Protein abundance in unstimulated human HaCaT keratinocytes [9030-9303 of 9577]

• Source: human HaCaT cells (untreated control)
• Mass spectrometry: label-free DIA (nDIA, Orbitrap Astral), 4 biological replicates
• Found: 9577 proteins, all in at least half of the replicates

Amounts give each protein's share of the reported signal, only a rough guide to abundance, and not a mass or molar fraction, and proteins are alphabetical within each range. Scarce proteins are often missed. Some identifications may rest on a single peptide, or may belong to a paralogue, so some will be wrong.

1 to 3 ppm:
• Alpha-2-macroglobulin-like protein 1 (A2ML1)
• Alkaline ceramidase 3 (ACER3)
• Disintegrin and metalloproteinase domain-containing protein 23 (ADAM23)
• ADAMTS-like protein 4 (ADAMTSL4)
• Adenylate cyclase type 9 (ADCY9)
• Adenylosuccinate synthetase isozyme 1 (ADSS1)
• Kynurenine formamidase (AFMID)
• Muellerian-inhibiting factor (AMH)
• Protein angel homolog 1 (ANGEL1)
• Diamine oxidase [copper-containing] (AOC1)
• Arf-GAP with Rho-GAP domain, ANK repeat and PH domain-containing protein 2 (ARAP2)
• Rho guanine nucleotide exchange factor 19 (ARHGEF19)
• Ankyrin repeat and SOCS box protein 1 (ASB1)
• 5-azacytidine-induced protein 2 (AZI2)
• BBSome complex member BBS4 (BBS4)
• B2 bradykinin receptor (BDKRB2)
• Polycomb complex protein BMI-1 (BMI1)
• Bone morphogenetic protein 3 (BMP3)
• Bone morphogenetic protein receptor type-1A (BMPR1A)
• Protein BTG2 (BTG2)
• UPF0547 protein C16orf87 (C16orf87)
• Uncharacterized protein C1orf159 (C1orf159)
• Uncharacterized protein C2orf74 (C2orf74)
• CDK5 and ABL1 enzyme substrate 2 (CABLES2)
• Calcium/calmodulin-dependent protein kinase type 1 (CAMK1)
• Protein CBFA2T2 (CBFA2T2)
• Chromobox protein homolog 7 (CBX7)
• Coiled-coil domain-containing protein 82 (CCDC82)
• G1/S-specific cyclin-E2 (CCNE2)
• DNA replication factor Cdt1 (CDT1)
• Centrosomal protein of 295 kDa (CEP295)
• Centrosomal protein of 57 kDa (CEP57)
• Centrosomal protein of 63 kDa (CEP63)
• Centrosomal protein of 68 kDa (CEP68)
• Cilia- and flagella-associated protein 418 (CFAP418)
• Serine/threonine-protein kinase ICK (CILK1)
• Calcium-activated chloride channel regulator 4 (CLCA4)
• H(+)/Cl(-) exchange transporter 6 (CLCN6)
• CAP-Gly domain-containing linker protein 4 (CLIP4)
• Dual specificity protein kinase CLK1 (CLK1)
• Collagen alpha-1(XI) chain (COL11A1)
• Collagen alpha-1(III) chain (COL3A1)
• Collagen alpha-3(V) chain (COL5A3)
• Cytochrome c oxidase subunit 8A, mitochondrial (COX8A)
• Cysteine sulfinic acid decarboxylase (CSAD)
• DDB1- and CUL4-associated factor 12 (DCAF12)
• Death effector domain-containing protein (DEDD)
• DEP domain-containing protein 1A (DEPDC1)
• Histone-lysine N-methyltransferase, H3 lysine-79 specific (DOT1L)
• Dermatan-sulfate epimerase-like protein (DSEL)
• Desmoglein-1 (DSG1)
• E3 ubiquitin-protein ligase DTX4 (DTX4)
• tRNA-dihydrouridine(20a/20b) synthase [NAD(P)+]-like (DUS4L)
• EEIG family member 2 (EEIG2)
• Eukaryotic translation initiation factor 2-alpha kinase 1 (EIF2AK1)
• Endonuclease V (ENDOV)
• Ecto-NOX disulfide-thiol exchanger 2 (ENOX2)
• Putative EP400-like protein (EP400P1)
• Ephrin type-B receptor 6 (EPHB6)
• Coagulation factor X (F10)
• Fanconi anemia core complex-associated protein 20 (FAAP20)
• Oxaloacetate tautomerase FAHD2B, mitochondrial (FAHD2B)
• Protein FAM161B (FAM161B)
• Protein FAM234B (FAM234B)
• Fanconi anemia group M protein (FANCM)
• Fas-activated serine/threonine kinase (FASTK)
• F-box/LRR-repeat protein 2 (FBXL2)
• Filaggrin (FLG)
• FRAS1-related extracellular matrix protein 1 (FREM1)
• GAS2-like protein 3 (GAS2L3)
• Beta-1,3-galactosyl-O-glycosyl-glycoprotein beta-1,6-N-acetylglucosaminyltransferase (GCNT1)
• Glycoprotein integral membrane protein 1 (GINM1)
• GREB1-like protein (GREB1L)
• Gasdermin-B (GSDMB)
• Protein HEXIM2 (HEXIM2)
• Homeodomain-interacting protein kinase 3 (HIPK3)
• Heterogeneous nuclear ribonucleoprotein A1-like 2 (HNRNPA1L2)
• Homeobox protein Hox-A1 (HOXA1)
• Heparan-sulfate 6-O-sulfotransferase 1 (HS6ST1)
• Immediate early response gene 5 protein (IER5)
• Intermediate filament family orphan 2 (IFFO2)
• IQ calmodulin-binding motif-containing protein 1 (IQCB1)
• Jerky protein homolog (JRK)
• Potassium channel subfamily K member 6 (KCNK6)
• Uncharacterized protein KIAA0513 (KIAA0513)
• Protein TALPID3 (KIAA0586)
• Krueppel-like factor 7 (KLF7)
• Kelch domain-containing protein 9 (KLHDC9)
• Kelch-like protein 21 (KLHL21)
• Histone-lysine N-methyltransferase KMT5C (KMT5C)
• Keratin, type II cytoskeletal 78 (KRT78)
• Laminin subunit alpha-4 (LAMA4)
• Ligand-dependent corepressor (LCOR)
• Leptin receptor gene-related protein (LEPROT)
• Leptin receptor overlapping transcript-like 1 (LEPROTL1)
• Latent-transforming growth factor beta-binding protein 3 (LTBP3)
• LysM and putative peptidoglycan-binding domain-containing protein 3 (LYSMD3)
• Mitogen-activated protein kinase kinase kinase 8 (MAP3K8)
• MyoD family inhibitor (MDFI)
• Methionine aminopeptidase 1D, mitochondrial (METAP1D)
• Methyltransferase-like protein 25B (METTL25B)
• UNC93-like protein MFSD11 (MFSD11)
• Hippocampus abundant transcript 1 protein (MFSD14A)
• Hippocampus abundant transcript-like protein 1 (MFSD14B)
• Mitochondrial dynamics protein MID49 (MIEF2)
• Tectonic-like complex member MKS1 (MKS1)
• Mpv17-like protein 2 (MPV17L2)
• Major histocompatibility complex class I-related protein 1 (MR1)
• Maestro heat-like repeat-containing protein family member 6 (MROH6)
• Myb/SANT-like DNA-binding domain-containing protein 4 (MSANTD4)
• Mdm2-binding protein (MTBP)
• Transcription termination factor 2, mitochondrial (MTERF2)
• Mitoregulin (MTLN)
• Myosin-binding protein C, cardiac-type (MYBPC3)
• Myoneurin (MYNN)
• N-acetylglucosamine-1-phosphodiester alpha-N-acetylglucosaminidase (NAGPA)
• Beta-soluble NSF attachment protein (NAPB)
• Bifunctional heparan sulfate N-deacetylase/N-sulfotransferase 2 (NDST2)
• Serine/threonine-protein kinase Nek2 (NEK2)
• NACHT, LRR and PYD domains-containing protein 1 (NLRP1)
• NACHT, LRR and PYD domains-containing protein 7 (NLRP7)
• N-acetylneuraminate lyase (NPL)
• Nucleoplasmin-2 (NPM2)
• COUP transcription factor 1 (NR2F1)
• NUAK family SNF1-like kinase 2 (NUAK2)
• NAD(P)H pyrophosphatase NUDT13, mitochondrial (NUDT13)
• PAXIP1-associated glutamate-rich protein 1 (PAGR1)
• Pre-B-cell leukemia transcription factor 3 (PBX3)
• Pecanex-like protein 1 (PCNX1)
• Dual specificity calcium/calmodulin-dependent 3',5'-cyclic nucleotide phosphodiesterase 1C (PDE1C)
• PDZ domain-containing protein 2 (PDZD2)
• Inactive tyrosine-protein kinase PEAK1 (PEAK1)
• Polyhomeotic-like protein 1 (PHC1)
• PHD finger protein 20 (PHF20)
• PH domain leucine-rich repeat-containing protein phosphatase 2 (PHLPP2)
• Phospholipase A and acyltransferase 3 (PLAAT3)
• Tissue-type plasminogen activator (PLAT)
• 1-phosphatidylinositol 4,5-bisphosphate phosphodiesterase eta-2 (PLCH2)
• POTE ankyrin domain family member I (POTEI)
• Phosphatidylinositol 3,4,5-trisphosphate-dependent Rac exchanger 2 protein (PREX2)
• Protein kinase C eta type (PRKCH)
• Proline-rich protein 3 (PRR3)
• Rab11 family-interacting protein 3 (RAB11FIP3)
• Rap guanine nucleotide exchange factor 5 (RAPGEF5)
• DNA-binding protein RFX2 (RFX2)
• X-linked retinitis pigmentosa GTPase regulator (RPGR)
• RNA pseudouridylate synthase domain-containing protein 1 (RPUSD1)
• Run domain Beclin-1-interacting and cysteine-rich domain-containing protein (RUBCN)
• S100P-binding protein (S100PBP)
• Sacsin (SACS)
• Sterile alpha motif domain-containing protein 12 (SAMD12)
• DNA-binding protein SATB2 (SATB2)
• Seizure 6-like protein 2 (SEZ6L2)
• Protein SHQ1 homolog (SHQ1)
• SUMO-interacting motif-containing protein 1 (SIMC1)
• Sodium/bile acid cotransporter 7 (SLC10A7)
• Solute carrier family 22 member 4 (SLC22A4)
• Mitochondrial S-adenosylmethionine carrier protein (SLC25A26)
• Kidney mitochondrial carrier protein 1 (SLC25A30)
• CMP-sialic acid transporter (SLC35A1)
• Solute carrier family 35 member E2B (SLC35E2B)
• Ribonuclease SLFN12 (SLFN12)
• SNF-related serine/threonine-protein kinase (SNRK)
• Transcription factor Sp4 (SP4)
• Signal peptide peptidase-like 3 (SPPL3)
• Polyprenal reductase (SRD5A3)
• SRR1-like protein (SRRD)
• Small ubiquitin-related modifier 3 (SUMO3)
• Rho GTPase-activating protein SYDE2 (SYDE2)
• Transcriptional adapter 2-alpha (TADA2A)
• Protein broad-minded (TBC1D32)
• Transforming growth factor beta regulator 1 (TBRG1)
• Thyroid hormone receptor beta (THRB)
• Thrombospondin type-1 domain-containing protein 4 (THSD4)
• U6 snRNA (guanine-N(2))-methyltransferase THUMPD2 (THUMPD2)
• TLC domain-containing protein 2 (TLCD2)
• Transmembrane protein 127 (TMEM127)
• Transmembrane protein 131-like (TMEM131L)
• Transmembrane protein 134 (TMEM134)
• Transmembrane protein 143 (TMEM143)
• Transmembrane protein 183A (TMEM183A)
• Insulin-like growth factor-binding protein 3 receptor (TMEM219)
• Protein O-mannosyl-transferase TMEM260 (TMEM260)
• Transmembrane protein 35B (TMEM35B)
• Transmembrane protein 53 (TMEM53)
• Thiol S-methyltransferase TMT1B (TMT1B)
• Protein O-mannosyl-transferase TMTC2 (TMTC2)
• Tumor necrosis factor receptor superfamily member 1A (TNFRSF1A)
• TOG array regulator of axonemal microtubules protein 1 (TOGARAM1)
• Tumor protein p73 (TP73)
• E3 ubiquitin-protein ligase TRIM8 (TRIM8)
• tRNA (uracil-5-)-methyltransferase homolog B (TRMT2B)
• Transient receptor potential cation channel subfamily V member 1 (TRPV1)
• Tyrosine-protein kinase receptor TYRO3 (TYRO3)
• Protein unc-50 homolog (UNC50)
• Ubiquitin carboxyl-terminal hydrolase 31 (USP31)
• Actin-binding protein WASF3 (WASF3)
• WW domain binding protein 1-like (WBP1L)
• Zinc finger and BTB domain-containing protein 17 (ZBTB17)
• Zinc finger and BTB domain-containing protein 41 (ZBTB41)
• Zinc finger and BTB domain-containing protein 45 (ZBTB45)
• Zinc finger and BTB domain-containing protein 8A (ZBTB8A)
• Zinc finger CCHC domain-containing protein 7 (ZCCHC7)
• Palmitoyltransferase ZDHHC21 (ZDHHC21)
• Zinc finger protein 62 homolog (ZFP62)
• Zinc finger protein ZFPM1 (ZFPM1)
• Zinc finger X-chromosomal protein (ZFX)
• Zinc finger protein with KRAB and SCAN domains 4 (ZKSCAN4)
• Zinc finger protein 219 (ZNF219)
• Zinc finger protein 276 (ZNF276)
• Zinc finger protein 277 (ZNF277)
• Zinc finger protein 28 (ZNF28)
• Zinc finger protein 324A (ZNF324)
• Zinc finger protein 408 (ZNF408)
• Zinc finger protein 410 (ZNF410)
• Zinc finger protein 460 (ZNF460)
• Zinc finger protein 564 (ZNF564)
• Zinc finger protein 624 (ZNF624)
• Zinc finger protein 654 (ZNF654)
• Zinc finger protein 655 (ZNF655)
• Zinc finger protein 7 (ZNF7)
• Zinc finger protein 780A (ZNF780A)
• Zinc finger protein 865 (ZNF865)
• DNA annealing helicase and endonuclease ZRANB3 (ZRANB3)
• Zinc finger and SCAN domain-containing protein 26 (ZSCAN26)
• Zinc finger and SCAN domain-containing protein 29 (ZSCAN29)
• Zinc finger and SCAN domain-containing protein 5A (ZSCAN5A)
• Zinc finger protein ZXDC (ZXDC)

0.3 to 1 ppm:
• Acetyl-CoA carboxylase 2 (ACACB)
• Acyl-coenzyme A synthetase ACSM3, mitochondrial (ACSM3)
• Adenylate cyclase type 5 (ADCY5)
• Coiled-coil domain-containing protein 34 (CCDC34)
• Serine-rich coiled-coil domain-containing protein 2 (CCSER2)
• Deleted in azoospermia protein 2 (DAZ2/DAZ4/DAZ1/…)
• Dynein axonemal light chain 4 (DNAL4)
• Transcription elongation factor 1 homolog (ELOF1)
• Ectonucleoside triphosphate diphosphohydrolase 7 (ENTPD7)
• Fanconi anemia group C protein (FANCC)
• F-box only protein 27 (FBXO27)
• Forkhead box protein O6 (FOXO6)
• G2/M phase-specific E3 ubiquitin-protein ligase (G2E3)
• Glutathione S-transferase theta-2B (GSTT2B)
• Homeobox protein Hox-A5 (HOXA5)
• Kinesin heavy chain isoform 5A (KIF5A)
• Protein Lines homolog 1 (LINS1)
• Protein-lysine 6-oxidase (LOX)
• E3 ubiquitin-protein ligase makorin-3 (MKRN3)
• Neprilysin (MME)
• Myb/SANT-like DNA-binding domain-containing protein 7 (MSANTD7)
• Multivesicular body subunit 12B (MVB12B)
• Nephrocystin-4 (NPHP4)
• Post-GPI attachment to proteins factor 6 (PGAP6)
• PiggyBac transposable element-derived protein 5 (PGBD5)
• cAMP-dependent protein kinase catalytic subunit PRKX (PRKX)
• Protein preY, mitochondrial (PYURF)
• Rab11 family-interacting protein 2 (RAB11FIP2)
• DNA repair protein RAD51 homolog 4 (RAD51D)
• Beta-1,3-N-acetylglucosaminyltransferase radical fringe (RFNG)
• Rho-related GTP-binding protein RhoV (RHOV)
• Aminopeptidase RNPEPL1 (RNPEPL1)
• Signal-induced proliferation-associated 1-like protein 2 (SIPA1L2)
• Spindlin-4 (SPIN4)
• Translocon-associated protein subunit beta (SSR2)
• Afadin- and alpha-actinin-binding protein (SSX2IP)
• TM2 domain-containing protein 3 (TM2D3)
• tRNA (adenine(37)-N6)-methyltransferase (TRMO)
• Testis-specific Y-encoded-like protein 2 (TSPYL2)
• von Willebrand factor A domain-containing protein 5B2 (VWA5B2)
• Zinc finger and BTB domain-containing protein 7C (ZBTB7C)
• Zinc finger MYM-type protein 5 (ZMYM5)
• Zinc finger protein 395 (ZNF395)
• Zinc finger protein 525 (ZNF525)
• Zinc-regulated GTPase metalloprotein activator 1B (ZNG1B)
• Zinc finger HIT domain-containing protein 1 (ZNHIT1)